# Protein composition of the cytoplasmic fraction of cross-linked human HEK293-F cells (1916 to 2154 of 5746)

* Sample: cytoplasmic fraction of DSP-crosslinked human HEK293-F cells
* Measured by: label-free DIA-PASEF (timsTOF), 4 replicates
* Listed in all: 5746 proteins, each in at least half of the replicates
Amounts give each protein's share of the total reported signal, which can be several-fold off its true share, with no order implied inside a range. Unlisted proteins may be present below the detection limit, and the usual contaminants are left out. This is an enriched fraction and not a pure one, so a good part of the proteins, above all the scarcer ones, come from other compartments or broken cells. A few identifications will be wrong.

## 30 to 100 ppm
AAGAB (Alpha- and gamma-adaptin-binding protein p34): annotated in: cytoplasm and cytosol; AAK1 (AP2-associated protein kinase 1); ACAD9 (Complex I assembly factor ACAD9, mitochondrial): annotated in: mitochondrion; ACOT9 (Acyl-coenzyme A thioesterase 9, mitochondrial): annotated in: mitochondrion; ACY1 (Aminoacylase-1): annotated in: cytoplasm; AGAP3 (Arf-GAP with GTPase, ANK repeat and PH domain-containing protein 3): annotated in: cytoplasm; ARIH2 (E3 ubiquitin-protein ligase ARIH2): annotated in: nucleus and cytoplasm; ARMC6 (Armadillo repeat-containing protein 6); ASAH1 (Acid ceramidase): annotated in: lysosome and secreted; ASPSCR1 (Tether containing UBX domain for GLUT4): annotated in: endomembrane system and endoplasmic reticulum; ATG7 (Ubiquitin-like modifier-activating enzyme ATG7): annotated in: cytoplasm and preautophagosomal structure; ATP1B3 (Sodium/potassium-transporting ATPase subunit beta-3): annotated in: apical cell membrane and basolateral cell membrane; ATP6V0A1 (V-type proton ATPase 116 kDa subunit a 1): annotated in: cytoplasmic vesicle and clathrin-coated vesicle membrane; ATP6V1E1 (V-type proton ATPase subunit E 1): annotated in: apical cell membrane and cytoplasmic vesicle; BABAM2 (BRISC and BRCA1-A complex member 2): annotated in: cytoplasm and nucleus; BCR (Breakpoint cluster region protein): annotated in: postsynaptic density and cell projection; C15orf38-AP3S2 (Arpin); CAND2 (Cullin-associated NEDD8-dissociated protein 2): annotated in: nucleus; CC2D1A (Coiled-coil and C2 domain-containing protein 1A): annotated in: cytoplasm and nucleus; CDC123 (Translation initiation factor eIF2 assembly protein): annotated in: cytoplasm; CDC23 (Cell division cycle protein 23 homolog); CDK16 (Cyclin-dependent kinase 16): annotated in: cytoplasm and cytoplasmic vesicle; CELF1 (CUGBP Elav-like family member 1): annotated in: nucleus and cytoplasm; CELF2 (CUGBP Elav-like family member 2): annotated in: nucleus and cytoplasm; CFAP20 (Cilia- and flagella-associated protein 20): annotated in: nucleus and cytoplasm; CHMP3 (Charged multivesicular body protein 3): annotated in: cytoplasm and cytosol; CMAS (N-acylneuraminate cytidylyltransferase): annotated in: nucleus.
CNPY3 (Protein canopy homolog 3): annotated in: endoplasmic reticulum; COA6 (Cytochrome c oxidase assembly factor 6 homolog): annotated in: mitochondrion; CPNE8 (Copine-8); CPPED1 (Serine/threonine-protein phosphatase CPPED1): annotated in: cytoplasm; CPSF6 (Cleavage and polyadenylation specificity factor subunit 6): annotated in: nucleus and nucleoplasm; CRYZL1 (Quinone oxidoreductase-like protein 1): annotated in: early endosome; CSNK1A1 (Casein kinase I isoform alpha); CTNND1 (Catenin delta 1); CUL5 (Cullin-5): annotated in: nucleus; CXorf38 (Uncharacterized protein CXorf38); DCLK1 (Serine/threonine-protein kinase DCLK1); DCTD (Deoxycytidylate deaminase); DCTN4 (Dynactin subunit 4): annotated in: cytoplasm and cytoskeleton; DCTPP1 (dCTP pyrophosphatase 1): annotated in: mitochondrion and nucleus; DDRGK1 (DDRGK domain-containing protein 1): annotated in: endoplasmic reticulum; DHX16 (Pre-mRNA-splicing factor ATP-dependent RNA helicase DHX16): annotated in: nucleus and nucleoplasm; DHX36 (ATP-dependent DNA/RNA helicase DHX36): annotated in: nucleus and cytoplasm; DHX57 (Putative ATP-dependent RNA helicase DHX57); DLGAP5 (Disks large-associated protein 5): annotated in: nucleus and cytoplasm; DNM1L (Dynamin-1-like protein): annotated in: cytoplasm and cytosol; DPCD (Protein DPCD); DRAP1 (Dr1-associated corepressor): annotated in: nucleus; DUS3L (tRNA-dihydrouridine(47) synthase [NAD(P)(+)]-like); EFHD2 (EF-hand domain-containing protein D2): annotated in: membrane raft; EHD3 (EH domain-containing protein 3): annotated in: recycling endosome membrane and cell membrane; EHD4 (EH domain-containing protein 4): annotated in: early endosome membrane and recycling endosome membrane; EIF2B2 (Translation initiation factor eIF2B subunit beta): annotated in: cytoplasm and cytosol.
EIF2D (Eukaryotic translation initiation factor 2D): annotated in: cytoplasm; ELP2 (Elongator complex protein 2): annotated in: cytoplasm and nucleus; EML2 (Echinoderm microtubule-associated protein-like 2): annotated in: cytoplasm and cytoskeleton; EPB41L2 (Band 4.1-like protein 2): annotated in: cytoplasm and cytoskeleton; EPS15L1 (Epidermal growth factor receptor substrate 15-like 1); ERC1 (ELKS/Rab6-interacting/CAST family member 1): annotated in: cytoplasm and cytoskeleton; ESYT2 (Extended synaptotagmin-2); EXOSC6 (Exosome complex component MTR3): annotated in: cytoplasm and nucleus; EXOSC7 (Exosome complex component RRP42): annotated in: nucleus and nucleolus; FAF2 (FAS-associated factor 2): annotated in: cytoplasm and lipid droplet; FAM120A (Constitutive coactivator of PPAR-gamma-like protein 1): annotated in: cytoplasm and cell membrane; FLOT2 (Flotillin-2): annotated in: cell membrane and membrane; FNTA (Protein farnesyltransferase/geranylgeranyltransferase type-1 subunit alpha); FXR2 (FMR1 autosomal homolog 2); GAK (Cyclin-G-associated kinase): annotated in: cytoplasm and perinuclear region; GAMT (Guanidinoacetate N-methyltransferase); GCLC (Glutamate--cysteine ligase catalytic subunit); GIPC1 (PDZ domain-containing protein GIPC1): annotated in: cytoplasm and membrane; GNAS (Guanine nucleotide-binding protein G(s) subunit alpha isoforms XLas): annotated in: cell membrane and apical cell membrane; GOLGB1 (Golgin subfamily B member 1): annotated in: Golgi; GOLT1B (Vesicle transport protein GOT1B): annotated in: Golgi; GPAA1 (GPI-anchor transamidase component GPAA1): annotated in: endoplasmic reticulum; H2BC26 (Histone H2B type 3-B): annotated in: nucleus and chromosome; HDHD3 (Haloacid dehalogenase-like hydrolase domain-containing protein 3); HEATR6 (HEAT repeat-containing protein 6); HMGCL (Hydroxymethylglutaryl-CoA lyase, mitochondrial): annotated in: mitochondrion and peroxisome; HNRNPH2 (Heterogeneous nuclear ribonucleoprotein H2): annotated in: nucleus and nucleoplasm.
HNRNPH3 (Heterogeneous nuclear ribonucleoprotein H3): annotated in: nucleus; HSPA14 (Heat shock 70 kDa protein 14): annotated in: cytoplasm and cytosol; HTRA2 (Serine protease HTRA2, mitochondrial): annotated in: mitochondrion and endoplasmic reticulum; IPO11 (Importin-11): annotated in: cytoplasm and nucleus; IQGAP2 (Ras GTPase-activating-like protein IQGAP2); IRF2BP2 (Interferon regulatory factor 2-binding protein 2): annotated in: cytoplasm and nucleus; IRF3 (Interferon regulatory factor 3): annotated in: cytoplasm and nucleus; KIAA1143 (Uncharacterized protein KIAA1143); KIF11 (Kinesin-like protein KIF11): annotated in: cytoplasm and cytoskeleton; LAMTOR3 (Ragulator complex protein LAMTOR3): annotated in: late endosome membrane; LARP4 (La-related protein 4): annotated in: cytoplasm and stress granule; LIG1 (DNA ligase 1): annotated in: nucleus; LMAN1 (Protein ERGIC-53): annotated in: endoplasmic reticulum and Golgi; LNPK (Endoplasmic reticulum junction formation protein lunapark): annotated in: endoplasmic reticulum; LRRC58 (Leucine-rich repeat-containing protein 58); LSM4 (U6 snRNA-associated Sm-like protein LSm4): annotated in: nucleus; LTN1 (E3 ubiquitin-protein ligase listerin): annotated in: cytoplasm and cytosol; LZTFL1 (Leucine zipper transcription factor-like protein 1): annotated in: cytoplasm; M0QYT0 (RRM domain-containing protein); MAP2K4 (Dual specificity mitogen-activated protein kinase kinase 4): annotated in: cytoplasm and nucleus; MDP1 (Magnesium-dependent phosphatase 1); MEAK7 (MTOR-associated protein MEAK7): annotated in: membrane and cytoplasm; METTL1 (tRNA (guanine-N(7)-)-methyltransferase): annotated in: nucleus; METTL2B (tRNA N(3)-cytidine methyltransferase METTL2B): annotated in: cytoplasm; MIPEP (Mitochondrial intermediate peptidase): annotated in: mitochondrion; MMS19 (MMS19 nucleotide excision repair protein homolog): annotated in: nucleus and cytoplasm; MPG (DNA-3-methyladenine glycosylase): annotated in: cytoplasm and mitochondrion.
MRPL10 (Large ribosomal subunit protein uL10m): annotated in: mitochondrion; MRPL11 (Large ribosomal subunit protein uL11m): annotated in: mitochondrion; MRPL14 (Large ribosomal subunit protein uL14m): annotated in: mitochondrion; MRPL17 (Large ribosomal subunit protein bL17m): annotated in: mitochondrion; MRPL37 (Large ribosomal subunit protein mL37): annotated in: mitochondrion; MTA2 (Metastasis-associated protein MTA2): annotated in: nucleus; MTCL2 (Microtubule cross-linking factor 2): annotated in: cytoplasm and cytoskeleton; MTOR (Serine/threonine-protein kinase mTOR): annotated in: lysosome and endoplasmic reticulum; NCBP1 (Nuclear cap-binding protein subunit 1): annotated in: nucleus and cytoplasm; NCBP2 (Nuclear cap-binding protein subunit 2): annotated in: nucleus and cytoplasm; NDUFA10 (NADH dehydrogenase [ubiquinone] 1 alpha subcomplex subunit 10, mitochondrial): annotated in: mitochondrion; NDUFA6 (NADH dehydrogenase [ubiquinone] 1 alpha subcomplex subunit 6): annotated in: mitochondrion; NDUFA8 (NADH dehydrogenase [ubiquinone] 1 alpha subcomplex subunit 8): annotated in: mitochondrion; NDUFB10 (NADH dehydrogenase [ubiquinone] 1 beta subcomplex subunit 10): annotated in: mitochondrion; NDUFS3 (NADH dehydrogenase [ubiquinone] iron-sulfur protein 3, mitochondrial): annotated in: mitochondrion; NECAP1 (Adaptin ear-binding coat-associated protein 1): annotated in: cytoplasmic vesicle and clathrin-coated vesicle membrane; NELFB (Negative elongation factor B); NFYA (Nuclear transcription factor Y subunit alpha): annotated in: nucleus; NIBAN2 (Protein Niban 2): annotated in: cytoplasm and cytosol; NLE1 (Notchless protein homolog 1): annotated in: nucleus and nucleolus; NOP58 (Nucleolar protein 58): annotated in: nucleus and nucleolus; NT5C2 (Cytosolic purine 5'-nucleotidase): annotated in: cytoplasm and cytosol; NUBP1 (Cytosolic Fe-S cluster assembly factor NUBP1): annotated in: cytoplasm and nucleus; NUDCD3 (NudC domain-containing protein 3); NUDT9 (ADP-ribose pyrophosphatase, mitochondrial): annotated in: mitochondrion; PALLD (Palladin): annotated in: cytoplasm and cytoskeleton; PAXX (Protein PAXX): annotated in: nucleus and chromosome.
PDE6D (Retinal rod rhodopsin-sensitive cGMP 3',5'-cyclic phosphodiesterase subunit delta): annotated in: cytoplasm and cytosol; PELO (Protein pelota homolog): annotated in: cytoplasm; PHAX (Phosphorylated adapter RNA export protein): annotated in: nucleus and nucleoplasm; PI4KA (Phosphatidylinositol 4-kinase alpha): annotated in: cytoplasm and cell membrane; PIH1D1 (PIH1 domain-containing protein 1): annotated in: nucleus; PIP4K2A (Phosphatidylinositol 5-phosphate 4-kinase type-2 alpha): annotated in: cell membrane and nucleus; PIP4K2C (Phosphatidylinositol 5-phosphate 4-kinase type-2 gamma): annotated in: endoplasmic reticulum and cytoplasm; PODXL (Podocalyxin): annotated in: apical cell membrane and cell projection; POR (NADPH--cytochrome P450 reductase): annotated in: endoplasmic reticulum; PPIC (Peptidyl-prolyl cis-trans isomerase C): annotated in: cytoplasm; PPM1A (Protein phosphatase 1A): annotated in: nucleus and cytoplasm; PPM1F (Protein phosphatase 1F); PRCP (Lysosomal Pro-X carboxypeptidase): annotated in: lysosome; PRPF6 (Pre-mRNA-processing factor 6): annotated in: nucleus and nucleoplasm; PRRC2A (Protein PRRC2A): annotated in: cytoplasm and nucleus; PSPC1 (Paraspeckle component 1): annotated in: nucleus and nucleolus; PTER (N-acetyltaurine hydrolase): annotated in: cytoplasm and cytosol; PUM1 (Pumilio homolog 1): annotated in: cytoplasm and p-body; PYCR3 (Pyrroline-5-carboxylate reductase 3): annotated in: cytoplasm; PYM1 (Partner of Y14 and mago): annotated in: cytoplasm and nucleus; RAB23 (Ras-related protein Rab-23): annotated in: cell membrane and cytoplasm; RAB3A (Ras-related protein Rab-3A): annotated in: cytoplasm and cytosol; RABEP2 (Rab GTPase-binding effector protein 2): annotated in: cytoplasm and early endosome; RAD23A (UV excision repair protein RAD23 homolog A): annotated in: nucleus; RFC3 (Replication factor C subunit 3): annotated in: nucleus; RIPK1 (Receptor-interacting serine/threonine-protein kinase 1): annotated in: cytoplasm and cell membrane; RNASEH2C (Ribonuclease H2 subunit C): annotated in: nucleus.
RNF114 (E3 ubiquitin-protein ligase RNF114): annotated in: cytoplasm and nucleus; RNF214 (RING finger protein 214); RNMT (mRNA cap guanine-N(7) methyltransferase): annotated in: nucleus; RPTOR (Regulatory-associated protein of mTOR): annotated in: lysosome and cytoplasm; RPUSD2 (Pseudouridylate synthase RPUSD2); RUFY1 (RUN and FYVE domain-containing protein 1): annotated in: early endosome membrane; S100A11 (Protein S100-A11): annotated in: cytoplasm and nucleus; SAMHD1 (Deoxynucleoside triphosphate triphosphohydrolase SAMHD1): annotated in: nucleus and chromosome; SART3 (Spliceosome associated factor 3, U4/U6 recycling protein); SCAF8 (SR-related and CTD-associated factor 8): annotated in: nucleus; SCRN2 (Secernin-2); SCRN3 (Secernin-3); SEC23B (Protein transport protein Sec23B): annotated in: cytoplasmic vesicle and copii-coated vesicle membrane; SEC63 (Translocation protein SEC63 homolog): annotated in: endoplasmic reticulum; SF3A2 (Splicing factor 3A subunit 2): annotated in: nucleus; SGPL1 (Sphingosine-1-phosphate lyase 1): annotated in: endoplasmic reticulum; SH3BGRL (Adapter SH3BGRL): annotated in: cytoplasm and cytosol; SIRT2 (NAD-dependent protein deacetylase sirtuin-2): annotated in: nucleus and cytoplasm; SLC25A13 (Electrogenic aspartate/glutamate antiporter SLC25A13, mitochondrial): annotated in: mitochondrion; SLC25A17 (Peroxisomal membrane protein PMP34): annotated in: cytoplasm and peroxisome; SLC4A1AP (Kanadaptin): annotated in: nucleus and cytoplasm; SLFN11 (Schlafen family member 11): annotated in: nucleus and chromosome; SMN1 (Survival motor neuron protein): annotated in: nucleus and gem; SNRPB2 (U2 small nuclear ribonucleoprotein B''): annotated in: nucleus; SNX18 (Sorting nexin-18): annotated in: endomembrane system and endosome membrane; SNX9 (Sorting nexin-9): annotated in: cytoplasmic vesicle membrane and cell membrane; SPART (Spartin): annotated in: cytoplasm and midbody.
SREK1 (Splicing regulatory glutamine/lysine-rich protein 1): annotated in: nucleus; SRGAP2 (SLIT-ROBO Rho GTPase-activating protein 2): annotated in: cell membrane and cell projection; STK11IP (Serine/threonine-protein kinase 11-interacting protein): annotated in: cytoplasm; STRIP1 (Striatin-interacting protein 1): annotated in: cytoplasm; STXBP1 (Syntaxin-binding protein 1): annotated in: cytoplasm and cytosol; SUMF2 (Inactive C-alpha-formylglycine-generating enzyme 2): annotated in: endoplasmic reticulum; SUMO1 (Small ubiquitin-related modifier 1): annotated in: nucleus and cytoplasm; SYMPK (Symplekin): annotated in: cytoplasm and cytoskeleton; TAB1 (TGF-beta-activated kinase 1 and MAP3K7-binding protein 1): annotated in: cytoplasm and cytosol; TARS3 (Threonine--tRNA ligase 2, cytoplasmic): annotated in: cytoplasm and nucleus; TBC1D15 (TBC1 domain family member 15): annotated in: cytoplasm; TBPL1 (TATA box-binding protein-like 1): annotated in: cytoplasm and nucleus; TCERG1 (Transcription elongation regulator 1); TECR (Very-long-chain enoyl-CoA reductase): annotated in: endoplasmic reticulum; TFCP2 (Alpha-globin transcription factor CP2): annotated in: nucleus; THEM6 (Protein THEM6): annotated in: secreted; TNPO3 (Transportin-3): annotated in: nucleus and cytoplasm; TOMM70 (Mitochondrial import receptor subunit TOM70): annotated in: mitochondrion; TP53RK (EKC/KEOPS complex subunit TP53RK): annotated in: cytoplasm and nucleus; TPMT (Thiopurine S-methyltransferase): annotated in: cytoplasm; TPR (Nucleoprotein TPR): annotated in: nucleus and nuclear pore complex; TRMT1L (tRNA (guanine(27)-N(2))-dimethyltransferase): annotated in: nucleus and nucleolus; TSG101 (Tumor susceptibility gene 101 protein): annotated in: cytoplasm and early endosome membrane; TUBGCP2 (Gamma-tubulin complex component 2): annotated in: cytoplasm and cytoskeleton; UBE2E2 (Ubiquitin-conjugating enzyme E2 E2); UBE2S (Ubiquitin-conjugating enzyme E2 S); UBE3C (Ubiquitin-protein ligase E3C).
UBR1 (E3 ubiquitin-protein ligase UBR1): annotated in: cytoplasm and cytosol; UFL1 (E3 UFM1-protein ligase 1): annotated in: endoplasmic reticulum and cytoplasm; UNC119 (Protein unc-119 homolog A): annotated in: cytoplasm and cytoskeleton; UQCRFS1 (Cytochrome b-c1 complex subunit Rieske, mitochondrial): annotated in: mitochondrion; USP39 (Ubiquitin carboxyl-terminal hydrolase 39): annotated in: nucleus; VAMP3 (Vesicle-associated membrane protein 3): annotated in: early endosome membrane and recycling endosome membrane; VAPB (Vesicle-associated membrane protein-associated protein B/C): annotated in: endoplasmic reticulum; VASP (Vasodilator-stimulated phosphoprotein): annotated in: cytoplasm and cytoskeleton; VPS16 (Vacuolar protein sorting-associated protein 16 homolog): annotated in: late endosome membrane and lysosome; VPS45 (Vacuolar protein sorting-associated protein 45): annotated in: Golgi and endosome membrane; VPS51 (Vacuolar protein sorting-associated protein 51 homolog): annotated in: Golgi and recycling endosome; WBP11 (WW domain-binding protein 11): annotated in: nucleus and cytoplasm; WDR12 (Ribosome biogenesis protein WDR12): annotated in: nucleus and nucleolus; WDR54 (WD repeat-containing protein 54): annotated in: vesicle and cytoplasm; WDR70 (WD repeat-containing protein 70); WDR73 (Integrator complex assembly factor WDR73): annotated in: cytoplasm and cytoskeleton; XPNPEP3 (Xaa-Pro aminopeptidase 3): annotated in: mitochondrion and cytoplasm; XRN2 (5'-3' exoribonuclease 2): annotated in: nucleus and nucleolus; YRDC (Threonylcarbamoyl-AMP synthase): annotated in: cytoplasm and mitochondrion; YTHDC2 (3'-5' RNA helicase YTHDC2): annotated in: cytoplasm and perinuclear region; ZNF207 (BUB3-interacting and GLEBS motif-containing protein ZNF207): annotated in: nucleus and chromosome; ZNF428 (Zinc finger protein 428); ZNF706 (Zinc finger protein 706): annotated in: cytoplasm and nucleus.